Title: TMEM38A, Trimeric intracellular cation channel type A in Gallus gallus [F1NMI9]

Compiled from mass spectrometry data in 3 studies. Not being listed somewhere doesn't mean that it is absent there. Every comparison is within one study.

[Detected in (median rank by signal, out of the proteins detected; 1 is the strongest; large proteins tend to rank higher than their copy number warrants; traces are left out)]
• breast muscle; no. 250 of 1300 (1 study)
• brain; no. 4000 of 6300 (1 study)

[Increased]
• day 6 vs day 1 of chondrogenic culture [chondrogenic micromass cultures from chicken embryonic limb bud chondroprogenitor cells]: 2.9x (n=3)